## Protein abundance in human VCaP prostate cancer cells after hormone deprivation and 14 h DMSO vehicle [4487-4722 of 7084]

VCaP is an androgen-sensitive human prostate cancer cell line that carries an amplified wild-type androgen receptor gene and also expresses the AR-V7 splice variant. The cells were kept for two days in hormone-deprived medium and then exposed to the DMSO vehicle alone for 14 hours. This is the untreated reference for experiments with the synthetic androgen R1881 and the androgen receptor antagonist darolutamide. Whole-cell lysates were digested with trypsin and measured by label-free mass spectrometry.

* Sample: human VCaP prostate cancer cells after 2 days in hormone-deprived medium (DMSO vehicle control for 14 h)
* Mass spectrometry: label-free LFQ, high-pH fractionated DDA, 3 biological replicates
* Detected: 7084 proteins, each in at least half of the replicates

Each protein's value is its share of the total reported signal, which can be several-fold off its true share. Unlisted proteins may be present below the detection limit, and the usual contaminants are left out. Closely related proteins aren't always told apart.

4487. STX6 Syntaxin-6 | 10 ppm
4488. KLHL42 Kelch-like protein 42 | 10 ppm
4489. ARHGEF2 Rho guanine nucleotide exchange factor 2 | 10 ppm
4490. ZFHX3 Zinc finger homeobox protein 3 | 9.9 ppm
4491. TRUB2 Pseudouridylate synthase TRUB2, mitochondrial | 9.9 ppm
4492. TRAPPC10 Trafficking protein particle complex subunit 10 | 9.9 ppm
4493. RBIS Ribosomal biogenesis factor | 9.9 ppm
4494. LLPH Protein LLP homolog | 9.9 ppm
4495. CES2 Cocaine esterase | 9.9 ppm
4496. PCBD2 Pterin-4-alpha-carbinolamine dehydratase 2 | 9.9 ppm
4497. CHMP1B Charged multivesicular body protein 1b | 9.9 ppm
4498. HIRIP3 HIRA-interacting protein 3 | 9.9 ppm
4499. SPAG5 Sperm-associated antigen 5 | 9.9 ppm
4500. ACTR8 Actin-related protein 8 | 9.8 ppm
4501. ATR Serine/threonine-protein kinase ATR | 9.8 ppm
4502. PTPMT1 Phosphatidylglycerophosphatase and protein-tyrosine phosphatase 1 | 9.8 ppm
4503. FNTB Protein farnesyltransferase subunit beta | 9.8 ppm
4504. ZHX2 Zinc fingers and homeoboxes protein 2 | 9.8 ppm
4505. RIDA 2-iminobutanoate/2-iminopropanoate deaminase | 9.8 ppm
4506. LMTK2 Serine/threonine-protein kinase LMTK2 | 9.8 ppm
4507. ZFYVE16 Zinc finger FYVE domain-containing protein 16 | 9.8 ppm
4508. IGFBP2 Insulin-like growth factor-binding protein 2 | 9.8 ppm
4509. EEF2K Eukaryotic elongation factor 2 kinase | 9.8 ppm
4510. ESRRA Steroid hormone receptor ERR1 | 9.8 ppm
4511. AGTRAP Type-1 angiotensin II receptor-associated protein | 9.8 ppm
4512. CABIN1 Calcineurin-binding protein cabin-1 | 9.8 ppm
4513. PTPN13 Tyrosine-protein phosphatase non-receptor type 13 | 9.7 ppm
4514. RAB39B Ras-related protein Rab-39B | 9.7 ppm
4515. RABIF Guanine nucleotide exchange factor MSS4 | 9.7 ppm
4516. YIPF6 Protein YIPF6 | 9.7 ppm
4517. DUSP12 Dual specificity protein phosphatase 12 | 9.7 ppm
4518. AKTIP AKT-interacting protein | 9.7 ppm
4519. OSTF1 Osteoclast-stimulating factor 1 | 9.7 ppm
4520. TONSL Tonsoku-like protein | 9.7 ppm
4521. HERC2 E3 ubiquitin-protein ligase HERC2 | 9.7 ppm
4522. VTI1A Vesicle transport through interaction with t-SNAREs homolog 1A | 9.7 ppm
4523. NRCAM Neuronal cell adhesion molecule | 9.7 ppm
4524. SHOC2 Leucine-rich repeat protein SHOC-2 | 9.7 ppm
4525. MTMR2 Phosphatidylinositol-3,5-bisphosphate 3-phosphatase MTMR2 | 9.7 ppm
4526. KMT2B Histone-lysine N-methyltransferase 2B | 9.7 ppm
4527. TAX1BP1 Tax1-binding protein 1 | 9.7 ppm
4528. SGF29 SAGA-associated factor 29 | 9.7 ppm
4529. HELZ2 3'-5' exoribonuclease HELZ2 | 9.7 ppm
4530. TEX264 Testis-expressed protein 264 | 9.7 ppm
4531. MTRR Methionine synthase reductase | 9.7 ppm
4532. TOX4 TOX high mobility group box family member 4 | 9.7 ppm
4533. SPNS1 Protein spinster homolog 1 | 9.6 ppm
4534. TGFBRAP1 Transforming growth factor-beta receptor-associated protein 1 | 9.6 ppm
4535. PISD Phosphatidylserine decarboxylase proenzyme, mitochondrial | 9.6 ppm
4536. ZNF574 Zinc finger protein 574 | 9.6 ppm
4537. SH3RF1 E3 ubiquitin-protein ligase SH3RF1 | 9.6 ppm
4538. USP54 Ubiquitin carboxyl-terminal hydrolase 54 | 9.6 ppm
4539. PRORP Mitochondrial ribonuclease P catalytic subunit | 9.6 ppm
4540. TSC2 Tuberin | 9.6 ppm
4541. DHRS13 Dehydrogenase/reductase SDR family member 13 | 9.6 ppm
4542. RBBP8NL RBBP8 N-terminal-like protein | 9.6 ppm
4543. PPL Periplakin | 9.6 ppm
4544. ALKBH2 DNA oxidative demethylase ALKBH2 | 9.6 ppm
4545. CHKA Choline kinase alpha | 9.6 ppm
4546. NXN Nucleoredoxin | 9.6 ppm
4547. CERS6 Ceramide synthase 6 | 9.5 ppm
4548. HAUS6 HAUS augmin-like complex subunit 6 | 9.5 ppm
4549. VRK3 Serine/threonine-protein kinase VRK3 | 9.5 ppm
4550. TSPAN14 Tetraspanin-14 | 9.5 ppm
4551. MSMO1 Methylsterol monooxygenase 1 | 9.5 ppm
4552. BAG3 BAG family molecular chaperone regulator 3 | 9.5 ppm
4553. CRBN Protein cereblon | 9.5 ppm
4554. TBP/TBPL2 TATA-box-binding protein | 9.5 ppm
4555. KEAP1 Kelch-like ECH-associated protein 1 | 9.5 ppm
4556. TRAPPC9 Trafficking protein particle complex subunit 9 | 9.5 ppm
4557. DPY19L3 Protein C-mannosyl-transferase DPY19L3 | 9.5 ppm
4558. LDB1 LIM domain-binding protein 1 | 9.5 ppm
4559. TOE1 Target of EGR1 protein 1 | 9.5 ppm
4560. CKS1B Cyclin-dependent kinases regulatory subunit 1 | 9.5 ppm
4561. ALG11 GDP-Man:Man(3)GlcNAc(2)-PP-Dol alpha-1,2-mannosyltransferase | 9.5 ppm
4562. PIAS2 E3 SUMO-protein ligase PIAS2 | 9.5 ppm
4563. BAG2 BAG family molecular chaperone regulator 2 | 9.5 ppm
4564. PUDP Pseudouridine-5'-phosphatase | 9.5 ppm
4565. SLC19A1 Reduced folate transporter | 9.4 ppm
4566. LLGL1 Lethal(2) giant larvae protein homolog 1 | 9.4 ppm
4567. ZFC3H1 Zinc finger C3H1 domain-containing protein | 9.4 ppm
4568. TIMM23 Mitochondrial import inner membrane translocase subunit Tim23 | 9.4 ppm
4569. TPD52L1 Tumor protein D53 | 9.4 ppm
4570. LRRC57 Leucine-rich repeat-containing protein 57 | 9.4 ppm
4571. UHRF2 E3 ubiquitin-protein ligase UHRF2 | 9.4 ppm
4572. POGLUT1 Protein O-glucosyltransferase 1 | 9.4 ppm
4573. PRMT9 Protein arginine N-methyltransferase 9 | 9.4 ppm
4574. TOP3A DNA topoisomerase 3-alpha | 9.4 ppm
4575. POSTN Periostin | 9.3 ppm
4576. ENSP00000430420.1 | 9.3 ppm, detected in 2 of 3
4577. CARMIL2 Capping protein, Arp2/3 and myosin-I linker protein 2 | 9.3 ppm
4578. MRPS12 Small ribosomal subunit protein uS12m | 9.3 ppm
4579. SIGIRR Single Ig IL-1-related receptor | 9.3 ppm
4580. SLC35A3 UDP-N-acetylglucosamine transporter | 9.3 ppm
4581. MAPK8 Mitogen-activated protein kinase 8 | 9.3 ppm
4582. TLK1 Serine/threonine-protein kinase tousled-like 1 | 9.3 ppm
4583. LTBR Tumor necrosis factor receptor superfamily member 3 | 9.3 ppm
4584. C8orf33 UPF0488 protein C8orf33 | 9.3 ppm
4585. ABL1 Tyrosine-protein kinase ABL1 | 9.3 ppm
4586. IPO13 Importin-13 | 9.2 ppm
4587. COG5 Conserved oligomeric Golgi complex subunit 5 | 9.2 ppm
4588. ENSP00000479458.1 | 9.2 ppm
4589. SLBP Histone RNA hairpin-binding protein | 9.2 ppm
4590. SHROOM3 Protein Shroom3 | 9.2 ppm
4591. INPP5A Inositol polyphosphate-5-phosphatase A | 9.2 ppm
4592. C11orf98 Uncharacterized protein C11orf98 | 9.2 ppm
4593. C5orf22 UPF0489 protein C5orf22 | 9.2 ppm
4594. FAM234A Protein FAM234A | 9.2 ppm
4595. PEX19 Peroxisomal biogenesis factor 19 | 9.2 ppm
4596. NOP53 Ribosome biogenesis protein NOP53 | 9.1 ppm
4597. ENSP00000423467.1 | 9.1 ppm
4598. TMSB10 Thymosin beta-10 | 9.1 ppm
4599. TMC5 Transmembrane channel-like protein 5 | 9.1 ppm
4600. BICRA BRD4-interacting chromatin-remodeling complex-associated protein | 9.1 ppm
4601. ICMT Protein-S-isoprenylcysteine O-methyltransferase | 9.1 ppm
4602. TTC5 Tetratricopeptide repeat protein 5 | 9.1 ppm
4603. DHX35 Probable ATP-dependent RNA helicase DHX35 | 9.1 ppm
4604. CLP1 Polyribonucleotide 5'-hydroxyl-kinase Clp1 | 9.1 ppm
4605. SUGP1 SURP and G-patch domain-containing protein 1 | 9.1 ppm
4606. TMEM230 Transmembrane protein 230 | 9.1 ppm
4607. EML3 Echinoderm microtubule-associated protein-like 3 | 9.1 ppm
4608. ADA Adenosine deaminase | 9.1 ppm
4609. MT-CO3 Cytochrome c oxidase subunit 3 | 9.1 ppm
4610. TAMM41 Phosphatidate cytidylyltransferase, mitochondrial | 9.1 ppm
4611. NIT1 Deaminated glutathione amidase | 9.1 ppm
4612. MAPRE2 Microtubule-associated protein RP/EB family member 2 | 9.1 ppm
4613. NEK1 Serine/threonine-protein kinase Nek1 | 9.1 ppm
4614. MRPS18C Small ribosomal subunit protein bS18m | 9.1 ppm
4615. CEMIP2 Cell surface hyaluronidase CEMIP2 | 9 ppm
4616. XYLB Xylulose kinase | 9 ppm
4617. KDM5B Lysine-specific demethylase 5B | 9 ppm
4618. DHRS1 Dehydrogenase/reductase SDR family member 1 | 9 ppm
4619. RAP2C Ras-related protein Rap-2c | 9 ppm, detected in 2 of 3
4620. NUDT8 Mitochondrial coenzyme A diphosphatase NUDT8 | 9 ppm
4621. PHLPP1 PH domain leucine-rich repeat-containing protein phosphatase 1 | 9 ppm
4622. TTC3 E3 ubiquitin-protein ligase TTC3 | 9 ppm
4623. TEAD1/TEAD4/TEAD3 Transcriptional enhancer factor TEF-1 | 9 ppm
4624. TIMM21 Mitochondrial import inner membrane translocase subunit Tim21 | 9 ppm
4625. WFS1 Wolframin | 8.9 ppm
4626. FAM114A1 Protein NOXP20 | 8.9 ppm
4627. LMAN2L VIP36-like protein | 8.9 ppm
4628. CPPED1 Serine/threonine-protein phosphatase CPPED1 | 8.9 ppm
4629. CBX8 Chromobox protein homolog 8 | 8.9 ppm
4630. PEX11B Peroxisomal membrane protein 11B | 8.9 ppm
4631. AP4S1 AP-4 complex subunit sigma-1 | 8.9 ppm
4632. PTPRA Receptor-type tyrosine-protein phosphatase alpha | 8.9 ppm
4633. RB1 Retinoblastoma-associated protein | 8.9 ppm
4634. STK32C Serine/threonine-protein kinase 32C | 8.9 ppm
4635. ARAF Serine/threonine-protein kinase A-Raf | 8.9 ppm
4636. SDHC Succinate dehydrogenase cytochrome b560 subunit, mitochondrial | 8.8 ppm
4637. PASK PAS domain-containing serine/threonine-protein kinase | 8.8 ppm
4638. TUBGCP3 Gamma-tubulin complex component 3 | 8.8 ppm
4639. C19orf47 Uncharacterized protein C19orf47 | 8.8 ppm
4640. CIAO2A Cytosolic iron-sulfur assembly component 2A | 8.8 ppm
4641. NSUN6 tRNA (cytosine(72)-C(5))-methyltransferase NSUN6 | 8.8 ppm
4642. MGRN1 E3 ubiquitin-protein ligase MGRN1 | 8.8 ppm
4643. SCOC Short coiled-coil protein | 8.8 ppm
4644. XYLT2 Xylosyltransferase 2 | 8.8 ppm
4645. PODXL2 Podocalyxin-like protein 2 | 8.8 ppm
4646. SLC26A6 Solute carrier family 26 member 6 | 8.7 ppm
4647. HAUS5 HAUS augmin-like complex subunit 5 | 8.7 ppm
4648. TTC7B Tetratricopeptide repeat protein 7B | 8.7 ppm
4649. ZNF687 Zinc finger protein 687 | 8.7 ppm
4650. POLA2 DNA polymerase alpha subunit B | 8.7 ppm
4651. SNF8 Vacuolar-sorting protein SNF8 | 8.7 ppm
4652. SLC35F2 Solute carrier family 35 member F2 | 8.7 ppm
4653. AK5 Adenylate kinase isoenzyme 5 | 8.7 ppm
4654. SLC25A17 Peroxisomal membrane protein PMP34 | 8.7 ppm
4655. EMC3 ER membrane protein complex subunit 3 | 8.7 ppm
4656. CLCN7 H(+)/Cl(-) exchange transporter 7 | 8.7 ppm
4657. POMP Proteasome maturation protein | 8.7 ppm
4658. TRIM3 Tripartite motif-containing protein 3 | 8.6 ppm
4659. EMC7 Endoplasmic reticulum membrane protein complex subunit 7 | 8.6 ppm
4660. ASMTL Probable bifunctional dTTP/UTP pyrophosphatase/methyltransferase protein | 8.6 ppm
4661. CLK3 Dual specificity protein kinase CLK3 | 8.6 ppm
4662. HMGCS2 Hydroxymethylglutaryl-CoA synthase, mitochondrial | 8.6 ppm
4663. REL Proto-oncogene c-Rel | 8.6 ppm
4664. GNPAT Dihydroxyacetone phosphate acyltransferase | 8.6 ppm
4665. BRF1 Transcription factor IIIB 90 kDa subunit | 8.6 ppm
4666. PDCL Phosducin-like protein | 8.6 ppm
4667. KIF20A Kinesin-like protein KIF20A | 8.6 ppm
4668. HERC5 E3 ISG15--protein ligase HERC5 | 8.6 ppm
4669. KLHL11 Kelch-like protein 11 | 8.6 ppm
4670. OSBPL5 Oxysterol-binding protein-related protein 5 | 8.6 ppm
4671. PTDSS2 Phosphatidylserine synthase 2 | 8.6 ppm
4672. RHOBTB3 Rho-related BTB domain-containing protein 3 | 8.6 ppm
4673. MBD2 Methyl-CpG-binding domain protein 2 | 8.6 ppm
4674. MT-ATP8 ATP synthase F(0) complex subunit 8 | 8.6 ppm
4675. RAD17 Cell cycle checkpoint protein RAD17 | 8.5 ppm
4676. GTF2A2 Transcription initiation factor IIA subunit 2 | 8.5 ppm, detected in 2 of 3
4677. EVI5L EVI5-like protein | 8.5 ppm
4678. ERAP2 Endoplasmic reticulum aminopeptidase 2 | 8.5 ppm
4679. CST3 Cystatin-C | 8.5 ppm
4680. ATG2A Autophagy-related protein 2 homolog A | 8.5 ppm
4681. PIK3R1 Phosphatidylinositol 3-kinase regulatory subunit alpha | 8.5 ppm
4682. GDAP2 Ganglioside-induced differentiation-associated protein 2 | 8.5 ppm
4683. TTC9C Tetratricopeptide repeat protein 9C | 8.5 ppm
4684. DPCD Protein DPCD | 8.5 ppm
4685. ZBTB40 Zinc finger and BTB domain-containing protein 40 | 8.5 ppm
4686. WDR91 WD repeat-containing protein 91 | 8.5 ppm
4687. MAP3K20 Mitogen-activated protein kinase kinase kinase 20 | 8.5 ppm
4688. JMJD1C Probable JmjC domain-containing histone demethylation protein 2C | 8.5 ppm
4689. NCKIPSD NCK-interacting protein with SH3 domain | 8.5 ppm
4690. GHDC GH3 domain-containing protein | 8.5 ppm
4691. LMO7 LIM domain only protein 7 | 8.4 ppm
4692. TTC39C Tetratricopeptide repeat protein 39C | 8.4 ppm
4693. CHMP3 Charged multivesicular body protein 3 | 8.4 ppm
4694. RIOK3 Serine/threonine-protein kinase RIO3 | 8.4 ppm
4695. MLST8 Target of rapamycin complex subunit LST8 | 8.4 ppm
4696. CDC42SE2 CDC42 small effector protein 2 | 8.4 ppm
4697. TMEM160 Transmembrane protein 160 | 8.4 ppm
4698. DNAJC25 DnaJ homolog subfamily C member 25 | 8.4 ppm
4699. PHLDB1 Pleckstrin homology-like domain family B member 1 | 8.4 ppm
4700. NCK2 Cytoplasmic protein NCK2 | 8.4 ppm
4701. AK6 Adenylate kinase isoenzyme 6 | 8.4 ppm
4702. SETD1A Histone-lysine N-methyltransferase SETD1A | 8.4 ppm
4703. MAP9 Microtubule-associated protein 9 | 8.4 ppm, detected in 2 of 3
4704. RPUSD4 Pseudouridylate synthase RPUSD4, mitochondrial | 8.3 ppm
4705. COX11 Cytochrome c oxidase assembly protein COX11, mitochondrial | 8.3 ppm
4706. CASTOR2 Cytosolic arginine sensor for mTORC1 subunit 2 | 8.3 ppm
4707. MED4 Mediator of RNA polymerase II transcription subunit 4 | 8.3 ppm
4708. TRIM41 E3 ubiquitin-protein ligase TRIM41 | 8.3 ppm
4709. RREB1 Ras-responsive element-binding protein 1 | 8.3 ppm
4710. BICD1 Protein bicaudal D homolog 1 | 8.3 ppm
4711. ZNF280D Zinc finger protein 280D | 8.3 ppm
4712. LIMK2 LIM domain kinase 2 | 8.3 ppm
4713. NAA35 N-alpha-acetyltransferase 35, NatC auxiliary subunit | 8.3 ppm
4714. PYGO2 Pygopus homolog 2 | 8.3 ppm
4715. EFR3A Protein EFR3 homolog A | 8.3 ppm
4716. MYT1 Myelin transcription factor 1 | 8.3 ppm
4717. GOLPH3L Golgi phosphoprotein 3-like | 8.3 ppm
4718. POLR2J/POLR2J3/POLR2J2 DNA-directed RNA polymerase II subunit RPB11-a | 8.2 ppm
4719. STARD7 StAR-related lipid transfer protein 7, mitochondrial | 8.2 ppm
4720. TAF9 Transcription initiation factor TFIID subunit 9 | 8.2 ppm
4721. MTRES1 Mitochondrial transcription rescue factor 1 | 8.2 ppm
4722. FRK Tyrosine-protein kinase FRK | 8.2 ppm